# Human stem cell-derived cardiac microtissues with versus without embryonic stem cell-derived macrophages, day 14

Engineered cardiac microtissues were made from human embryonic stem cell-derived cardiomyocytes and fibroblasts, with or without primitive LYVE1+ macrophages also derived from embryonic stem cells. These macrophages resemble the yolk sac-derived macrophages that seed the fetal heart. Whole microtissues were compared fourteen days after formation.

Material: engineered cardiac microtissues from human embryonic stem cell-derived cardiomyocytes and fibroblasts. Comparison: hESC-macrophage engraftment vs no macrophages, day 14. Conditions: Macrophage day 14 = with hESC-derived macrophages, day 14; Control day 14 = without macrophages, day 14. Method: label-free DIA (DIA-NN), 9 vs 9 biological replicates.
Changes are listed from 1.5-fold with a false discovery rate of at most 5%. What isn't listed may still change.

Of 3381 proteins tested, 198 were higher and 138 lower in “Macrophage day 14” than in “Control day 14”.

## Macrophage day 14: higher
CAPG [P40121]: 11-fold, q=0.006; FABP4 [P15090]: 11-fold, q=0.02; CTSZ [Q9UBR2]: 7.9-fold, q=0.005; LGMN [Q99538]: 7.5-fold, q=0.006; GPNMB [Q14956]: 7.3-fold, q=0.006; MARCKS [P29966]: 7-fold, q=0.006; FABP5 [Q01469]: 6.9-fold, q=0.006; FUCA1 [P04066]: 6.2-fold, q=0.006; TMSB4X [P62328]: 6-fold, q=0.004; TPM3 [P06753]: 5.8-fold, q=0.006; CTSB [P07858]: 5.7-fold, q=0.005; LGALS3 [P17931]: 5.5-fold, q=0.009; LIPA [P38571]: 5.1-fold, q=0.007; F13A1 [P00488]: 4.7-fold, q=0.04; PLBD1 [Q6P4A8]: 4.3-fold, q=0.009; CSTB [P04080]: 4.1-fold, q=0.006; HEXB [P07686]: 3.9-fold, q=0.006; SH3BGRL3 [Q9H299]: 3.8-fold, q=0.004; TYMP [P19971]: 3.8-fold, q=0.01; GLMP [Q8WWB7]: 3.7-fold, q=0.007; PECAM1 [P16284]: 3.7-fold, q=0.03; CTSD [P07339]: 3.6-fold, q=0.01; ACAP2 [Q15057]: 3.6-fold, q=0.04; FERMT3 [Q86UX7]: 3.6-fold, q=0.05; CTBS [Q01459]: 3.6-fold, q=0.006; IGF2 [P01344]: 3.5-fold, q=0.01; CTSC [P53634]: 3.5-fold, q=0.007; DNASE2 [O00115]: 3.5-fold, q=0.008.
TPM4 [P67936]: 3.2-fold, q=0.006; NAGA [P17050]: 3.1-fold, q=0.008; RAP2B [P61225]: 3-fold, q=0.004; COTL1 [Q14019]: 3-fold, q=0.02; MAN2B1 [O00754]: 2.9-fold, q=0.008; VIM [P08670]: 2.7-fold, q=0.006; LCP1 [P13796]: 2.7-fold, q=0.01; CALD1 [Q05682]: 2.6-fold, q=0.005; GNS [P15586]: 2.6-fold, q=0.008; GAA [P10253]: 2.6-fold, q=0.006; MGLL [Q99685]: 2.6-fold, q=0.02; SAMHD1 [Q9Y3Z3]: 2.5-fold, q=0.008; LASP1 [Q14847]: 2.5-fold, q=0.006; WASF2 [Q9Y6W5]: 2.5-fold, q=0.03; RAB32 [Q13637]: 2.5-fold, q=0.008; WDR91 [A4D1P6]: 2.5-fold, q=0.02; MCAM [P43121]: 2.4-fold, q=0.01; PSAP [P07602]: 2.4-fold, q=0.04; B2M [P61769]: 2.4-fold, q=0.02; RHOG [P84095]: 2.4-fold, q=0.008; PCOLCE [Q15113]: 2.4-fold, q=0.009; GUSB [P08236]: 2.4-fold, q=0.03; ARRB1 [P49407]: 2.4-fold, q=0.009; VAT1 [Q99536]: 2.4-fold, q=0.006; MAN2B2 [Q9Y2E5]: 2.4-fold, q=0.02; LGALS1 [P09382]: 2.3-fold, q=0.01; TAGLN2 [P37802]: 2.3-fold, q=0.009; ATOX1 [O00244]: 2.3-fold, q=0.006.
SQOR [Q9Y6N5]: 2.3-fold, q=0.006; PLBD2 [Q8NHP8]: 2.3-fold, q=0.009; CTSL [P07711]: 2.3-fold, q=0.008; CYBRD1 [Q53TN4]: 2.3-fold, q=0.004; CLTA [P09496]: 2.3-fold, q=0.02; SLC17A5 [Q9NRA2]: 2.3-fold, q=0.009; GFAP [K7EPT8]: 2.2-fold, q=0.04; STX7 [O15400]: 2.2-fold, q=0.004; CAP1 [Q01518]: 2.2-fold, q=0.008; FTL [P02792]: 2.2-fold, q=0.02; BLVRB [P30043]: 2.2-fold, q=0.009; SLC35F6 [Q8N357]: 2.2-fold, q=0.02; ATP6V1G1 [O75348]: 2.1-fold, q=0.008; CTSA [P10619]: 2.1-fold, q=0.01; ARPC1B [O15143]: 2.1-fold, q=0.007; HEXA [P06865]: 2.1-fold, q=0.009; MYH7 [P12883]: 2.1-fold, q=0.004; NRP2 [O60462]: 2.1-fold, q=0.008; CNDP2 [Q96KP4]: 2.1-fold, q=0.009; DIAPH2 [O60879]: 2-fold, q=0.02; GM2A [P17900]: 2-fold, q=0.02; ADA [P00813]: 2-fold, q=0.03; TPM2 [P07951]: 2-fold, q=0.006; IQGAP1 [P46940]: 2-fold, q=0.006; RAB7A [P51149]: 2-fold, q=0.006; SDCBP [O00560]: 2-fold, q=0.01; GRB2 [P62993]: 2-fold, q=0.01; DPP7 [Q9UHL4]: 1.9-fold, q=0.01.
ACP2 [P11117]: 1.9-fold, q=0.006; TRIM72 [Q6ZMU5]: 1.9-fold, q=0.008; SRPX2 [O60687]: 1.9-fold, q=0.02; LXN [Q9BS40]: 1.9-fold, q=0.02; NCEH1 [Q6PIU2]: 1.9-fold, q=0.02; EIF4EBP1 [Q13541]: 1.9-fold, q=0.02; CALM1/CALM2/CALM3 [P0DP23]: 1.9-fold, q=0.01; RRBP1 [Q9P2E9]: 1.9-fold, q=0.008; ZYX [Q15942]: 1.9-fold, q=0.009; SPPL2A [Q8TCT8]: 1.9-fold, q=0.01; CORO1C [Q9ULV4]: 1.9-fold, q=0.009; LUM [P51884]: 1.9-fold, q=0.02; PSMB9 [P28065]: 1.9-fold, q=0.02; C4B [P0C0L5]: 1.9-fold, q=0.04; PLEKHO2 [Q8TD55]: 1.9-fold, q=0.01; CORO1B [Q9BR76]: 1.9-fold, q=0.01; NPC1 [O15118]: 1.8-fold, q=0.007; STX12 [Q86Y82]: 1.8-fold, q=0.006; THY1 [P04216]: 1.8-fold, q=0.01; PI4K2A [Q9BTU6]: 1.8-fold, q=0.01; TWF2 [Q6IBS0]: 1.8-fold, q=0.01; GATM [P50440]: 1.8-fold, q=0.01; VWA5A [O00534]: 1.8-fold, q=0.01; TXN [P10599]: 1.8-fold, q=0.02; CD36 [P16671]: 1.8-fold, q=0.006; AKR1B1 [P15121]: 1.8-fold, q=0.01; HLA-B [P01889]: 1.8-fold, q=0.007; GLB1 [P16278]: 1.8-fold, q=0.01.
FUCA2 [Q9BTY2]: 1.8-fold, q=0.02; NAGLU [P54802]: 1.8-fold, q=0.01; ATG7 [O95352]: 1.8-fold, q=0.02; CAST [P20810]: 1.7-fold, q=0.01; VAC14 [Q08AM6]: 1.7-fold, q=0.009; DBI [P07108]: 1.7-fold, q=0.02; MESD [Q14696]: 1.7-fold, q=0.01; VAMP7 [P51809]: 1.7-fold, q=0.03; PDXK [O00764]: 1.7-fold, q=0.009; TCIRG1 [Q13488]: 1.7-fold, q=0.009; SOD2 [P04179]: 1.7-fold, q=0.03; RANBP3 [Q9H6Z4]: 1.7-fold, q=0.02; GALC [P54803]: 1.7-fold, q=0.004; WASHC2A/WASHC2C [Q641Q2]: 1.7-fold, q=0.03; PNP [P00491]: 1.7-fold, q=0.02; DES [P17661]: 1.7-fold, q=0.01; CRK [P46108]: 1.7-fold, q=0.02; RBP1 [P09455]: 1.7-fold, q=0.01; ATP6V1F [Q16864]: 1.7-fold, q=0.03; PEPD [P12955]: 1.7-fold, q=0.02; ATP6V1B2 [P21281]: 1.7-fold, q=0.01; ABHD14B [Q96IU4]: 1.7-fold, q=0.03; PITPNA [Q00169]: 1.7-fold, q=0.01; ITGB1BP2 [Q9UKP3]: 1.7-fold, q=0.03; CPQ [Q9Y646]: 1.7-fold, q=0.01; ICAM1 [P05362]: 1.6-fold, q=0.04; CPVL [Q9H3G5]: 1.6-fold, q=0.009; TPD52 [P55327]: 1.6-fold, q=0.01.
HSD17B4 [P51659]: 1.6-fold, q=0.01; PEA15 [Q15121]: 1.6-fold, q=0.03; HCK [P08631]: 1.6-fold, q=0.02; CHMP6 [Q96FZ7]: 1.6-fold, q=0.04; VPS13A [Q96RL7]: 1.6-fold, q=0.05; INF2 [Q27J81]: 1.6-fold, q=0.01; NRP1 [O14786]: 1.6-fold, q=0.02; AP1B1 [Q10567]: 1.6-fold, q=0.009; SFXN3 [Q9BWM7]: 1.6-fold, q=0.01; HS1BP3 [Q53T59]: 1.6-fold, q=0.03; AHNAK [Q09666]: 1.6-fold, q=0.01; PPT1 [P50897]: 1.6-fold, q=0.03; FLNA [P21333]: 1.6-fold, q=0.009; ARSB [P15848]: 1.6-fold, q=0.03; TPP1 [O14773]: 1.6-fold, q=0.02; COL1A2 [P08123]: 1.6-fold, q=0.02; PSME1 [Q06323]: 1.6-fold, q=0.01; LZIC [Q8WZA0]: 1.6-fold, q=0.01; COL3A1 [P02461]: 1.6-fold, q=0.04; SERPINB1 [P30740]: 1.6-fold, q=0.01; SNX5 [Q9Y5X3]: 1.6-fold, q=0.04; RNPEP [Q9H4A4]: 1.6-fold, q=0.02; STBD1 [O95210]: 1.6-fold, q=0.01; DSG2 [Q14126]: 1.6-fold, q=0.004; OSTF1 [Q92882]: 1.6-fold, q=0.02; SNX2 [O60749]: 1.6-fold, q=0.01; MPP1 [Q00013]: 1.6-fold, q=0.03; CSRP3 [P50461]: 1.6-fold, q=0.01.
MYL6 [P60660]: 1.6-fold, q=0.02; SPG21 [Q9NZD8]: 1.6-fold, q=0.02; ARSA [P15289]: 1.6-fold, q=0.02; GPX1 [P07203]: 1.6-fold, q=0.02; APOL2 [Q9BQE5]: 1.6-fold, q=0.03; RAP1B [P61224]: 1.6-fold, q=0.05; TMT1A [Q9H8H3]: 1.5-fold, q=0.01; ARHGDIA [P52565]: 1.5-fold, q=0.02; NAGK [Q9UJ70]: 1.5-fold, q=0.02; GSTP1 [P09211]: 1.5-fold, q=0.01; ATP6V1H [Q9UI12]: 1.5-fold, q=0.01; TGFBI [Q15582]: 1.5-fold, q=0.05; LAMTOR1 [Q6IAA8]: 1.5-fold, q=0.009; HLA-A [P04439]: 1.5-fold, q=0.02; CAB39 [Q9Y376]: 1.5-fold, q=0.03; GLA [P06280]: 1.5-fold, q=0.009; NPC2 [P61916]: 1.5-fold, q=0.03; SRL [Q86TD4]: 1.5-fold, q=0.006; CYRIB [Q9NUQ9]: 1.5-fold, q=0.01; VAPA [Q9P0L0]: 1.5-fold, q=0.03; NEDD8 [Q15843]: 1.5-fold, q=0.01; CCDC93 [Q567U6]: 1.5-fold, q=0.01; CDC42 [P60953]: 1.5-fold, q=0.02; SLC20A2 [Q08357]: 1.5-fold, q=0.03; MSN [P26038]: 1.5-fold, q=0.01; SCARB2 [Q14108]: 1.5-fold, q=0.008; JPH2 [Q9BR39]: 1.5-fold, q=0.05; TPD52L2 [O43399]: 1.5-fold, q=0.02.
FKBP15 [Q5T1M5]: 1.5-fold, q=0.02; PDAP1 [Q13442]: 1.5-fold, q=0.02.

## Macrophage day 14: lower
SPOCK1 [Q08629]: 6.1-fold, q=0.006; VCAN [P13611]: 4.1-fold, q=0.004; ITGA2 [P17301]: 3.8-fold, q=0.01; FBLN1 [P23142]: 3.4-fold, q=0.02; MEST [Q5EB52]: 2.9-fold, q=0.04; ALDH18A1 [P54886]: 2.9-fold, q=0.006; LIG3 [P49916]: 2.9-fold, q=0.03; PYCR1 [P32322]: 2.8-fold, q=0.008; NPM3 [O75607]: 2.5-fold, q=0.01; FBN2 [P35556]: 2.4-fold, q=0.03; COL18A1 [P39060]: 2.4-fold, q=0.005; MRPL28 [Q13084]: 2.3-fold, q=0.01; PLOD2 [O00469]: 2.3-fold, q=0.01; AASS [Q9UDR5]: 2.3-fold, q=0.04; FAM210B [Q96KR6]: 2.3-fold, q=0.04; LIN28A [Q9H9Z2]: 2.2-fold, q=0.006; MRPL27 [Q9P0M9]: 2.2-fold, q=0.02; PNPT1 [Q8TCS8]: 2.2-fold, q=0.004.
NT5E [P21589]: 2.2-fold, q=0.009; GCDH [Q92947]: 2.2-fold, q=0.004; DHCR7 [Q9UBM7]: 2.1-fold, q=0.05; PTGIS [Q16647]: 2.1-fold, q=0.04; NT5DC3 [Q86UY8]: 2-fold, q=0.01; TAMM41 [Q96BW9]: 2-fold, q=0.04; ATPAF2 [Q8N5M1]: 2-fold, q=0.02; DHRS4 [Q9BTZ2]: 2-fold, q=0.005; ALDH1B1 [P30837]: 1.9-fold, q=0.005; VDAC2 [P45880]: 1.9-fold, q=0.009; HSPD1 [P10809]: 1.9-fold, q=0.006; TOMM22 [Q9NS69]: 1.9-fold, q=0.02; PELO [Q9BRX2]: 1.9-fold, q=0.007; ECE1 [P42892]: 1.9-fold, q=0.007; CMTR1 [Q8N1G2]: 1.9-fold, q=0.04; PDK1 [Q15118]: 1.9-fold, q=0.007; PHB2 [Q99623]: 1.9-fold, q=0.007; PDCD11 [Q14690]: 1.9-fold, q=0.04.
STOML2 [Q9UJZ1]: 1.9-fold, q=0.008; CLPX [O76031]: 1.9-fold, q=0.005; ACSF3 [Q4G176]: 1.9-fold, q=0.05; HSD17B10 [Q99714]: 1.9-fold, q=0.004; FBLN2 [P98095]: 1.9-fold, q=0.03; AK4 [P27144]: 1.9-fold, q=0.005; NIPSNAP1 [Q9BPW8]: 1.8-fold, q=0.009; FDXR [P22570]: 1.8-fold, q=0.004; P3H2 [Q8IVL5]: 1.8-fold, q=0.02; BMP5 [P22003]: 1.8-fold, q=0.01; MRPL17 [Q9NRX2]: 1.8-fold, q=0.008; UGDH [O60701]: 1.8-fold, q=0.004; PDHX [O00330]: 1.8-fold, q=0.006; TOMM34 [Q15785]: 1.8-fold, q=0.02; POLDIP2 [Q9Y2S7]: 1.8-fold, q=0.004; ALDH1L2 [Q3SY69]: 1.8-fold, q=0.01; ISOC2 [Q96AB3]: 1.8-fold, q=0.009; OXCT1 [P55809]: 1.8-fold, q=0.004.
ZMYND8 [Q9ULU4]: 1.8-fold, q=0.01; NIPSNAP3A [Q9UFN0]: 1.8-fold, q=0.008; SAE1 [Q9UBE0]: 1.8-fold, q=0.03; NDUFA6 [P56556]: 1.7-fold, q=0.01; SCYL1 [Q96KG9]: 1.7-fold, q=0.02; ALDH6A1 [Q02252]: 1.7-fold, q=0.004; VDAC1 [P21796]: 1.7-fold, q=0.009; PSAT1 [Q9Y617]: 1.7-fold, q=0.02; IMPDH2 [P12268]: 1.7-fold, q=0.005; DCN [P07585]: 1.7-fold, q=0.006; MRPS6 [P82932]: 1.7-fold, q=0.02; DLAT [P10515]: 1.7-fold, q=0.004; P4HA2 [O15460]: 1.7-fold, q=0.01; MTA2 [O94776]: 1.7-fold, q=0.04; PHB1 [P35232]: 1.7-fold, q=0.01; ACAD8 [Q9UKU7]: 1.7-fold, q=0.005; LTBP1 [Q14766]: 1.7-fold, q=0.02; MRPL39 [Q9NYK5]: 1.7-fold, q=0.009.
MRPL1 [Q9BYD6]: 1.7-fold, q=0.01; MACROD1 [Q9BQ69]: 1.7-fold, q=0.01; ECI2 [O75521]: 1.7-fold, q=0.01; ACOT13 [Q9NPJ3]: 1.7-fold, q=0.009; TIMP3 [P35625]: 1.7-fold, q=0.02; SLIT3 [O75094]: 1.7-fold, q=0.02; RFC5 [P40937]: 1.7-fold, q=0.05; HIBCH [Q6NVY1]: 1.7-fold, q=0.007; SHMT2 [P34897]: 1.7-fold, q=0.005; ALDH2 [P05091]: 1.7-fold, q=0.005; NFS1 [Q9Y697]: 1.7-fold, q=0.01; AUH [Q13825]: 1.7-fold, q=0.009; HSD17B8 [Q92506]: 1.6-fold, q=0.01; TRAP1 [Q12931]: 1.6-fold, q=0.004; CPS1 [P31327]: 1.6-fold, q=0.02; CD59 [P13987]: 1.6-fold, q=0.03; BCKDHB [P21953]: 1.6-fold, q=0.004; TIMM44 [O43615]: 1.6-fold, q=0.008.
BCAT2 [O15382]: 1.6-fold, q=0.006; ACOT7 [O00154]: 1.6-fold, q=0.004; PCCB [P05166]: 1.6-fold, q=0.008; PMPCB [O75439]: 1.6-fold, q=0.004; PMPCA [Q10713]: 1.6-fold, q=0.004; HSPA13 [P48723]: 1.6-fold, q=0.008; PDHB [P11177]: 1.6-fold, q=0.004; NARS2 [Q96I59]: 1.6-fold, q=0.03; TOMM40 [O96008]: 1.6-fold, q=0.05; BRIX1 [Q8TDN6]: 1.6-fold, q=0.02; FH [P07954]: 1.6-fold, q=0.006; NES [P48681]: 1.6-fold, q=0.02; SUCLA2 [Q9P2R7]: 1.6-fold, q=0.004; DLST [P36957]: 1.6-fold, q=0.008; HYOU1 [Q9Y4L1]: 1.6-fold, q=0.006; TACO1 [Q9BSH4]: 1.6-fold, q=0.007; XRCC1 [P18887]: 1.6-fold, q=0.02; ALDH5A1 [P51649]: 1.6-fold, q=0.009.
LONP1 [P36776]: 1.6-fold, q=0.005; MVK [Q03426]: 1.6-fold, q=0.007; DLD [P09622]: 1.6-fold, q=0.009; CELF1 [Q92879]: 1.6-fold, q=0.05; FAHD1 [Q6P587]: 1.6-fold, q=0.009; PTGR3 [Q8N4Q0]: 1.6-fold, q=0.008; ECI1 [P42126]: 1.6-fold, q=0.006; PFN2 [P35080]: 1.6-fold, q=0.006; PPIG [Q13427]: 1.6-fold, q=0.005; TSFM [P43897]: 1.6-fold, q=0.01; LSM2 [Q9Y333]: 1.6-fold, q=0.02; ANP32E [Q9BTT0]: 1.6-fold, q=0.04; NDUFAF3 [Q9BU61]: 1.6-fold, q=0.008; ATP5PO [P48047]: 1.5-fold, q=0.02; ABHD10 [Q9NUJ1]: 1.5-fold, q=0.03; PCNA [P12004]: 1.5-fold, q=0.004; PCCA [P05165]: 1.5-fold, q=0.009; SUCLG2 [Q96I99]: 1.5-fold, q=0.004.
GLUL [P15104]: 1.5-fold, q=0.008; HINT2 [Q9BX68]: 1.5-fold, q=0.02; ACADSB [P45954]: 1.5-fold, q=0.009; SUCLG1 [P53597]: 1.5-fold, q=0.007; SPRYD4 [Q8WW59]: 1.5-fold, q=0.01; MYOF [Q9NZM1]: 1.5-fold, q=0.02; DDX21 [Q9NR30]: 1.5-fold, q=0.05; MSH2 [P43246]: 1.5-fold, q=0.01; PDHA1 [P08559]: 1.5-fold, q=0.006; NXN [Q6DKJ4]: 1.5-fold, q=0.007; MRPL41 [Q8IXM3]: 1.5-fold, q=0.01; IDH2 [P48735]: 1.5-fold, q=0.01.

The higher proteins are dominated by macrophage and lysosomal proteins such as CAPG, cathepsins, legumain, galectin-3 and FABP4, which largely reflect the presence of the engrafted cells. The lower proteins include extracellular matrix components made by fibroblasts (versican, testican-1, fibulin-1, fibrillin-2, collagen XVIII), as well as several mitochondrial enzymes. The ventricular myosin MYH7 is modestly higher with macrophages.